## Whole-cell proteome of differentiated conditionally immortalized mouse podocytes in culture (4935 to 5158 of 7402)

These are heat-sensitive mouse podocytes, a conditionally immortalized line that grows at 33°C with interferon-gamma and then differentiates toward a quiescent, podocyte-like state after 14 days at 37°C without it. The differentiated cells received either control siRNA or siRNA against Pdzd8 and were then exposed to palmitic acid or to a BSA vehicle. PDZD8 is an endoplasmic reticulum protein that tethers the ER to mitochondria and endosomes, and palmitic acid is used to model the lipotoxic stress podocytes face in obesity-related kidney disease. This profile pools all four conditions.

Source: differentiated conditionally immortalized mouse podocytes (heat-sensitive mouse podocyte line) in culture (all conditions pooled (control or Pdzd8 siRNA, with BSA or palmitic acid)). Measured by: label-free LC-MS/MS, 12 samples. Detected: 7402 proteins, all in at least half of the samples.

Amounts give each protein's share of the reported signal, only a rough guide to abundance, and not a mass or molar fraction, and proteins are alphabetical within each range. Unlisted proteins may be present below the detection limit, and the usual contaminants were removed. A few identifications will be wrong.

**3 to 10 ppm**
Alpha- and gamma-adaptin-binding protein p34 (Aagab); Mth938 domain-containing protein (Aamdc); L-aminoadipate-semialdehyde dehydrogenase-phosphopantetheinyl transferase (Aasdhppt); ATP-binding cassette sub-family C member 5 (Abcc5); Actin-related protein 8 (Actr8); Adhesion G protein-coupled receptor L2 (Adgrl2); AF4/FMR2 family member 4 (Aff4); 1-acyl-sn-glycerol-3-phosphate acyltransferase epsilon (Agpat5); Putative adenosylhomocysteinase 3 (Ahcyl2); Adenylate kinase isoenzyme 6 (Ak6); 5-aminolevulinate synthase, non-specific, mitochondrial (Alas1); Alpha-1,2-mannosyltransferase ALG9 (Alg9); Protein angel homolog 2 (Angel2); Ankyrin repeat domain-containing protein 46 (Ankrd46); Serine/threonine-protein phosphatase 6 regulatory ankyrin repeat subunit C (Ankrd52); Aprataxin and PNK-like factor (Aplf); AT-rich interactive domain-containing protein 4B (Arid4b).
Protein ARK2N (Ark2n); ADP-ribosylation factor-like protein 13B (Arl13b); Autophagy-related protein 9A (Atg9a); Serine-protein kinase ATM (Atm); ATP synthase F(0) complex subunit e, mitochondrial (Atp5me); ATP synthase mitochondrial F1 complex assembly factor 2 (Atpaf2); Lipid droplet-regulating VLDL assembly factor AUP1 (Aup1); BPTF-associated chromatin complex component 1 (Bacc1); BBSome complex member BBS7 (Bbs7); BCLAF1 and THRAP3 family member 3 (Bclaf3); Baculoviral IAP repeat-containing protein 2 (Birc2); Flavin reductase (NADPH) (Blvrb); BLOC-1-related complex subunit 5 (Borcs5); Bromodomain-containing protein 8 (Brd8); C2 domain-containing protein 5 (C2cd5); Caspase recruitment domain-containing protein 19 (Card19); Caskin-2 (Caskin2).
3-oxoacyl-[acyl-carrier-protein] reductase (Cbr4); Coiled-coil domain-containing protein 126 (Ccdc126); Cyclin-T2 (Ccnt2); Cyclin-dependent kinase 14 (Cdk14); Cyclin-dependent kinase 2 (Cdk2); Citramalyl-CoA lyase, mitochondrial (Clybl); Collagen alpha-1(III) chain (Col3a1); COMM domain-containing protein 1 (Commd1); Cytochrome c oxidase assembly protein COX19 (Cox19); Cytohesin-1 (Cyth1); Death domain-associated protein 6 (Daxx); DDB1- and CUL4-associated factor 1 (Dcaf1); DDB1- and CUL4-associated factor 6 (Dcaf6); Serine/threonine-protein kinase DCLK3 (Dclk3); m7GpppN-mRNA hydrolase (Dcp2); DCN1-like protein 5 (Dcun1d5); Differentially expressed in FDCP 8 (Def8).
Disco interacting protein 2 homolog C (Dip2c); Dystrophin (Dmd); Dystrobrevin alpha (Dtna); Endothelial differentiation-related factor 1 (Edf1); Ectoderm-neural cortex protein 1 (Enc1); Ectonucleoside triphosphate diphosphohydrolase 5 (Entpd5); Protein phosphatase EYA3 (Eya3); Protein phosphatase EYA4 (Eya4); Fas apoptotic inhibitory molecule 1 (Faim); F-box/LRR-repeat protein 8 (Fbxl8); Protein fem-1 homolog B (Fem1b); Fibroblast growth factor receptor-like 1 (Fgfrl1); Folliculin (Flcn); Guanidinoacetate N-methyltransferase (Gamt); N-acetyllactosaminide alpha-1,3-galactosyltransferase (Ggta1); Guanine nucleotide-binding protein G(I)/G(S)/G(O) subunit gamma-12 (Gng12); Guanine nucleotide-binding protein-like 3-like protein (Gnl3l).
Golgi phosphoprotein 3 (Golph3); Glycerol-3-phosphate acyltransferase 4 (Gpat4); G patch domain-containing protein 11 (Gpatch11); Vasculin (Gpbp1); GPN-loop GTPase 1 (Gpn1); G protein-coupled receptor kinase 6 (Grk6); Guanylate kinase (Guk1); Histone H1.1 (H1-1); E3 ubiquitin-protein ligase HACE1 (Hace1); Heme-binding protein 1 (Hebp1); BLOC-3 complex member HPS1 (Hps1); 11-beta-hydroxysteroid dehydrogenase type 2 (Hsd11b2); Intraflagellar transport protein 80 homolog (Ift80); Insulin-like growth factor-binding protein 3 (Igfbp3); IQ domain-containing protein E (Iqce); IQCJ-SCHIP1 readthrough transcript protein (Iqcj-Schip1); Interferon-stimulated 20 kDa exonuclease-like 2 (Isg20l2).
Involucrin (Ivl); Katanin p60 ATPase-containing subunit A1 (Katna1); Lysine-specific demethylase 4B (Kdm4b); Lysine-specific demethylase 5A (Kdm5a); Kelch-like protein 22 (Klhl22); KRR1 small subunit processome component homolog (Krr1); Kynurenine--oxoglutarate transaminase 1 (Kyat1); Leukocyte receptor cluster member 1 homolog (Leng1); Leukocyte receptor cluster member 8 homolog (Leng8); Leucine-rich repeats and immunoglobulin-like domains protein 1 (Lrig1); Leucine-rich repeat and coiled-coil domain-containing protein 1 (Lrrcc1); Core histone macro-H2A.2 (Macroh2a2); Mitotic spindle assembly checkpoint protein MAD2A (Mad2l1); MAGE family member D2 (Maged2); Mitogen-activated protein kinase kinase kinase 2 (Map3k2); Ensconsin (Map7); Mitogen-activated protein kinase 7 (Mapk7).
Membrane-bound glycerophospholipid O-acyltransferase 2 (Mboat2); Membrane-bound transcription factor site-1 protease (Mbtps1); Probable ubiquitin carboxyl-terminal hydrolase MINDY-4 (Mindy4); MAP kinase-interacting serine/threonine-protein kinase 1 (Mknk1); DNA mismatch repair protein Mlh1 (Mlh1); Large ribosomal subunit protein uL14m (Mrpl14); Mitochondrial fission regulator 1 (Mtfr1); Peptide chain release factor 1-like, mitochondrial (Mtrf1l); Multivesicular body subunit 12B (Mvb12b); NAD kinase (Nadk); Protein NATD1 (Natd1); Neuronal calcium sensor 1 (Ncs1); NADH dehydrogenase [ubiquinone] flavoprotein 3, mitochondrial (Ndufv3); NF-kappa-B inhibitor-interacting Ras-like protein 2 (Nkiras2); Nucleolar complex protein 4 homolog (Noc4l); E3 SUMO-protein ligase NSE2 (Nsmce2); Nuclear speckle splicing regulatory protein 1 (Nsrp1).
Cancer-related nucleoside-triphosphatase homolog (Ntpcr); Origin recognition complex subunit 4 (Orc4); Oxysterol-binding protein-related protein 10 (Osbpl10); Oxysterol-binding protein-related protein 6 (Osbpl6); Paired box protein Pax-2 (Pax2); Protein-L-isoaspartate O-methyltransferase domain-containing protein 1 (Pcmtd1); Protein-L-isoaspartate O-methyltransferase domain-containing protein 2 (Pcmtd2); Pericentrin (Pcnt); Programmed cell death protein 6 (Pdcd6); Phagosome assembly factor 1 (Phaf1); PHD finger protein 10 (Phf10); PHD finger protein 23 (Phf23); GPI alpha-1,4-mannosyltransferase I, stabilizing subunit (Pigx); Phosphoinositide-3-kinase-interacting protein 1 (Pik3ip1); Phosphatidylinositol 3-kinase regulatory subunit gamma (Pik3r3); Plexin-A2 (Plxna2); Protein TMEPAI (Pmepa1).
DNA polymerase delta catalytic subunit (Pold1); Protein phosphatase 1 regulatory subunit 37 (Ppp1r37); Protein kinase C epsilon type (Prkce); Pentatricopeptide repeat-containing protein 1, mitochondrial (Ptcd1); Phosphatidylinositol phosphatase PTPRQ (Ptprq); Probable peptidyl-tRNA hydrolase (Ptrh1); Pyridine nucleotide-disulfide oxidoreductase domain-containing protein 1 (Pyroxd1); UPF0688 protein C1orf174 homolog (Q80WR5); Uncharacterized protein C9orf40 homolog (Q8VCE4); UPF0415 protein C7orf25 homolog (Q91WD4); Rab11 family-interacting protein 2 (Rab11fip2); Ras-related protein Rab-4B (Rab4b); Ras-related protein Rab-6A (Rab6a); Rab9 effector protein with kelch motifs (Rabepk); RAF proto-oncogene serine/threonine-protein kinase (Raf1); Ras-related protein Ral-B (Ralb); Rap1 GTPase-activating protein 1 (Rap1gap).
Ral guanine nucleotide dissociation stimulator-like 2 (Rgl2); Inactive rhomboid protein 2 (Rhbdf2); Serine/threonine-protein kinase RIO1 (Riok1); RNA ligase 1 (Rlig1); Regulator of microtubule dynamics protein 2 (Rmdn2); Large ribosomal subunit protein eL19 (Rpl19); Syntenin-1 (Sdcbp); Succinate dehydrogenase assembly factor 4, mitochondrial (Sdhaf4); Vesicle-trafficking protein SEC22a (Sec22a); Serine/threonine-protein kinase Sgk3 (Sgk3); Small glutamine-rich tetratricopeptide repeat-containing protein beta (Sgtb); SH3 domain and tetratricopeptide repeat-containing protein 2 (Sh3tc2); SH2 domain-containing adapter protein B (Shb); E3 ubiquitin-protein ligase SHPRH (Shprh); Signal-induced proliferation-associated protein 1 (Sipa1); Solute carrier family 35 member B1 (Slc35b1); Glucose-6-phosphate exchanger SLC37A2 (Slc37a2).
Sodium/myo-inositol cotransporter (Slc5a3); Nonsense-mediated mRNA decay factor SMG9 (Smg9); Sorting nexin-11 (Snx11); Kunitz-type protease inhibitor 2 (Spint2); Serum response factor-binding protein 1 (Srfbp1); Serine/arginine repetitive matrix protein 1 (Srrm1); Beta-galactoside alpha-2,6-sialyltransferase 1 (St6gal1); StAR-related lipid transfer protein 3 (Stard3); Stanniocalcin-2 (Stc2); Transforming acidic coiled-coil-containing protein 1 (Tacc1); Transcriptional adapter 3 (Tada3); Transcription initiation factor TFIID subunit 7 (Taf7); TBC1 domain family member 12 (Tbc1d12); TRPM8 channel-associated factor 1 (Tcaf1); Tyrosyl-DNA phosphodiesterase 1 (Tdp1); Telomeric repeat-binding factor 2 (Terf2); Trimethylguanosine synthase (Tgs1).
Transmembrane protein 87A (Tmem87a); Trinucleotide repeat-containing gene 6A protein (Tnrc6a); TOM1-like protein 1 (Tom1l1); Torsin-2A (Tor2a); E3 ubiquitin-protein ligase TRAF7 (Traf7); Trafficking protein particle complex subunit 6B (Trappc6b); E3 ubiquitin-protein ligase TRIM21 (Trim21); E3 ubiquitin-protein ligase TRIM7 (Trim7); Mitochondrial tRNA-specific 2-thiouridylase 1 (Trmu); tRNA-splicing endonuclease subunit Sen54 (Tsen54); Tetratricopeptide repeat protein 39C (Ttc39c); Tetratricopeptide repeat protein 4 (Ttc4); Gamma-tubulin complex component 4 (Tubgcp4); Gamma-tubulin complex component 6 (Tubgcp6); Tubby-related protein 4 (Tulp4); Ubiquitin-conjugating enzyme E2 E2 (Ube2e2); Ubiquitin-conjugating enzyme E2 G1 (Ube2g1).
Ubiquitin-conjugating enzyme E2 G2 (Ube2g2); Serine/threonine-protein kinase ULK3 (Ulk3); Ubiquitin carboxyl-terminal hydrolase 20 (Usp20); Probable U3 small nucleolar RNA-associated protein 11 (Utp11); Something about silencing protein 10 (Utp3); Vitamin K epoxide reductase complex subunit 1-like protein 1 (Vkorc1l1); Vacuolar protein sorting-associated protein 72 homolog (Vps72); Serine/threonine-protein kinase VRK1 (Vrk1); Tryptophan--tRNA ligase, mitochondrial (Wars2); WD and tetratricopeptide repeats protein 1 (Wdtc1); Protein YIF1A (Yif1a); Probable splicing factor YJU2B (Yju2b); Protein yippee-like 5 (Ypel5); Transcriptional repressor protein YY1 (Yy1); Zinc finger protein 871 (Zfp871); Abscission/NoCut checkpoint regulator (Zfyve19); Zinc finger FYVE domain-containing protein (Zfyve9).
Zinc finger protein 462 (Znf462); Zinc finger protein 592 (Znf592); Zinc finger protein 593 (Znf593).